== Solute carrier family 25 member 44 (SLC25A44), Homo sapiens ==

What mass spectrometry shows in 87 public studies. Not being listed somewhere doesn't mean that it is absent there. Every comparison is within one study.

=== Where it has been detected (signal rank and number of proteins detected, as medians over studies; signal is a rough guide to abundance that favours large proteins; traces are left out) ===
- liver sinusoidal endothelial cells — rank 2500 of 6800 (1 study)
- RCC4 cells — rank 3000 of 6300 (1 study)
- sperm — rank 3100 of 6800 (2 studies, 3000 to 3200)
- cortical organoids — rank 3100 of 6100 (1 study)
- jejunal enterocytes — rank 3100 of 6200 (1 study)
- CD4+ T cells — rank 3500 of 7700 (1 study)
- hepatocytes — rank 2900 of 5200 (2 studies, 2700 to 3100)
- liver — rank 3100 of 5800 (6 studies, 810 to 3800)
- left ventricle — rank 3400 of 6700 (2 studies, 1800 to 4900)
- diffuse intrinsic pontine glioma cells — rank 2700 of 4100 (1 study)
- entorhinal cortex — rank 3000 of 4800 (1 study)
- iPSC-derived dopaminergic neurons — rank 4200 of 8800 (1 study)
- THP-1 macrophages — rank 3400 of 5500 (3 studies, 3300 to 3700)
- Huh7 cells (Homo sapiens with MERS coronavirus) — rank 3800 of 6900 (1 study)
- iPSC-derived cortical neurons — rank 3200 of 4600 (1 study)
- kidney — rank 3800 of 6400 (1 study)
- trophectoderm-like cells — rank 4500 of 8600 (1 study)
- temporal cortex — rank 3500 of 5300 (1 study)
- N/TERT-1 keratinocytes — rank 4100 of 6900 (1 study)
- Huh7 cells — rank 4200 of 7400 (3 studies, 4000 to 6400)
- induced pluripotent stem cells — rank 4000 of 6700 (1 study)
- MCF-7 cells — rank 4500 of 8300 (2 studies, 4300 to 4800)
- cultured cancer cells — rank 4500 of 8300 (1 study)
- proximal tubular epithelial cells — rank 4200 of 6400 (1 study)
- KM12SM cells — rank 4400 of 6700 (1 study)
- Huh7 cells (Homo sapiens with SARS coronavirus) — rank 4300 of 6500 (1 study)
- SH-SY5Y cells — rank 5000 of 8700 (5 studies, 3300 to 6500)
- Jurkat cells — rank 4700 of 7500 (2 studies, 4300 to 5200)
- IMR-90 cells — rank 4800 of 7500 (1 study)
- BE(2)-C cells — rank 4800 of 7400 (1 study)
- PSN1 cells — rank 5400 of 8900 (1 study)
- BLM cells — rank 5000 of 7700 (1 study)
- MIA PaCa-2 cells — rank 5300 of 8600 (1 study)
- D283 Med cells — rank 5600 of 9600 (1 study)
- SK-N-BE(2) cells — rank 5000 of 7600 (1 study)
- SK-MEL-2 cells — rank 5200 of 8000 (1 study)
- kidney tubular epithelial cells — rank 5600 of 9200 (1 study)
- iPSC-derived neurons — rank 5100 of 7600 (2 studies, 4500 to 5700)
- cholangiocytes — rank 5100 of 7500 (1 study)
- NCI-H1975 cells — rank 5300 of 7900 (1 study)
- PC-3 cells — rank 5200 of 7500 (2 studies)
- TT cells — rank 5400 of 8100 (1 study)
- NCI-H2030 cells — rank 5400 of 7900 (1 study)
- T-REx-293 cells — rank 5700 of 8900 (1 study)
- A549 cells (Homo sapiens with Influenza A virus) — rank 5700 of 8800 (2 studies, 5600 to 5900)
- HT-1080 cells — rank 5900 of 8900 (1 study)
- prostate cancer cells — rank 6300 of 9600 (1 study)
- iPSC-derived macrophages — rank 6300 of 9100 (1 study)

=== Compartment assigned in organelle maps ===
- mitochondrion — NCI-H1568 cells, NCI-H1975 cells, NCI-H2009 cells, NCI-H727 cells, liver, SGBS adipocytes, iNeurons
- mitochondrial membrane — HCC827 cells, MCF7 cells, NCI-H322 cells, U251 cells

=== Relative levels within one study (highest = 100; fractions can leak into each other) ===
- SK-BR-3 cells 100, BT-549 cells 77, HCC1954 cells 74, HCC1569 cells 70, down to MCF7 cells 52
- T47D cells 100, HCC1419 cells 66, MDA-MB-157 cells 59, BT-20 cells 54, down to CAL-51 cells 43
- SK-N-AS cells 100, CAL-33 cells 39, HEK293T cells 31, Jurkat cells 27
- fractions of MDA-MB-231 cells: motile vesicles 100, blebbisomes 85, large extracellular vesicles 54, small extracellular vesicles 8

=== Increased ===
- 22Rv1 prostate cancer cells vs benign RWPE-1 cells, both in MEM, in human 22Rv1 prostate cancer cells vs human RWPE-1 benign prostate epithelial cells: 1.6-fold (n=3)
- 5 µM FRB56 vs untreated, in patient-derived GNS166 glioma stem cells cultured as adherent neural stem cell cultures: 1.6-fold (n=4)
- hypoxia (1% O2, 1 week) vs normoxia (21% O2), in human HEK293 wild-type cells: quantified only in Hypoxia (n=3)
- chronic heat stress 39 °C for 1 day vs 37 °C, wild type, in human HEK293T cells: 2-fold (n=3)
- Inflachromene (5 days) vs untreated, in proliferative early-passage human IMR90 lung fibroblasts: 1.8-fold (n=3)
- day 7 of neuronal induction vs undifferentiated iPSCs, in human iPSC-derived cells carrying doxycycline-inducible NGN2, cultured feeder-free: 2.2-fold (n=3)
- day 14 of neuronal induction vs undifferentiated iPSCs, in human iPSC-derived cells carrying doxycycline-inducible NGN2, cultured feeder-free: 2.2-fold (n=3)
- day 3 of neuronal differentiation vs undifferentiated iPSCs, in human KOLF2.1J iPSCs differentiated into neurons in culture: 2.1-fold (n=5)
- day 7 of neuronal differentiation vs undifferentiated iPSCs, in human KOLF2.1J iPSCs differentiated into neurons in culture: 5.6-fold (n=5)
- day 10 of neuronal differentiation vs undifferentiated iPSCs, in human KOLF2.1J iPSCs differentiated into neurons in culture: 4.3-fold (n=5)
- day 14 of neuronal differentiation vs undifferentiated iPSCs, in human KOLF2.1J iPSCs differentiated into neurons in culture: 6.2-fold (n=5); this study has 2 more such comparisons
- day 4 of differentiation vs day 0 iPSCs, in human Ff-I01 iPSCs differentiated into hepatocyte-like cells in 2D culture: 2.9-fold (n=2)
- day 7 of differentiation vs day 0 iPSCs, in human Ff-I01 iPSCs differentiated into hepatocyte-like cells in 2D culture: 3.1-fold (n=3)
- day 9 of differentiation vs day 0 iPSCs, in human Ff-I01 iPSCs differentiated into hepatocyte-like cells in 2D culture: 3.8-fold (n=3)
- day 11 of differentiation vs day 0 iPSCs, in human Ff-I01 iPSCs differentiated into hepatocyte-like cells in 2D culture: 5.8-fold (n=3); this study has 3 more such comparisons
- LNCaP prostate cancer cells vs benign RWPE-1 cells, both in MEM, in human LNCaP prostate cancer cells vs human RWPE-1 benign prostate epithelial cells: 1.5-fold (n=3)
- compound T (48 h) vs DMSO, in human LNCaP cells: 1.8-fold (n=3)
- tamoxifen-resistant (TAMR) vs parental, both serum-starved and unstimulated, in human MCF7 breast cancer cells: 1.9-fold (n=3)
- CDS2 knockout vs control sgRNA, in human NCI-H2030 lung cancer cells: 1.8-fold (n=4)
- 500 nM brequinar (7 days) vs DMSO, in human PaTu-8902 pancreatic cancer cells: 1.5-fold (n=3)
- 5 uM brequinar (7 days) vs DMSO, in human PaTu-8902 pancreatic cancer cells: 1.4-fold (n=3)
- PC3 prostate cancer cells vs benign RWPE-1 cells, both in MEM, in human PC3 prostate cancer cells vs human RWPE-1 benign prostate epithelial cells: 1.5-fold (n=3)
- differentiation for 10 days vs undifferentiated, wild type, in human SH-SY5Y neuroblastoma cells: 1.8-fold (n=3)
- CDS2 knockout vs control sgRNA, in human SK-MEL-2 melanoma cells: 1.5-fold (n=4)
- MPP8 knockout vs non-targeting control, in human SK-N-BE2 neuroblastoma cells expressing Cas9: quantified only in MPP8 knockout (n=3)
- PMA-differentiated M0 macrophages vs undifferentiated THP-1 monocytes, in PMA-differentiated human THP-1 macrophages vs human THP-1 cells: 2.8-fold (n=3)
- temozolomide for 6 days vs untreated, in human U251 glioblastoma cells under continuous temozolomide treatment: 2.2-fold (n=5)
- temozolomide for 10 days vs untreated, in human U251 glioblastoma cells under continuous temozolomide treatment: 1.7-fold (n=5)

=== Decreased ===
- CB039 (24 h) vs DMSO, in human HCT-116 colon cancer cells: 2.1-fold (n=4)
- HNF4A DNA-binding domain deletion vs wild type, at day 16, in immature hepatocytes (day 16 of differentiation) derived from human embryonic stem cells: 2.1-fold (n=4)
- 25 µM mitragynine (24 h) vs DMSO vehicle, in human HT-29 colorectal adenocarcinoma cells: 4.2-fold (n=5)
- 50 µM mitragynine (24 h) vs DMSO vehicle, in human HT-29 colorectal adenocarcinoma cells: 2.6-fold (n=5)

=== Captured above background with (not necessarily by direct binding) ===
- XO44 probe vs no probe, in XO44 kinase-probe pull-downs from human HEK293T cells: quantified only in probe only (n=2)
- 1 µM XO44 probe vs no probe (DMSO only), in XO44 probe pull-downs from human MV4-11 cells: quantified only in Probe only (n=2)

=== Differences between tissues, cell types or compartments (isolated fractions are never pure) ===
- density fraction 7 (mitochondria-enriched EVs) vs fraction 4 (endo-lysosomal-enriched EVs), in extracellular vesicles isolated by density gradient from postmortem brain tissue of individuals with Alzheimer's disease: 5-fold higher (n=8)
- membrane/organelle fraction vs cytosol, resting cells, in Homo sapiens CD4+ T cells: 1.9-fold higher (n=3)
- hepatic stellate cells vs hepatocytes, in Homo sapiens: 3.6-fold lower (n=3)
- MoVes vs small EVs, in extracellular vesicles from human MDA-MB-231 breast cancer cells: 9.7-fold higher (n=3)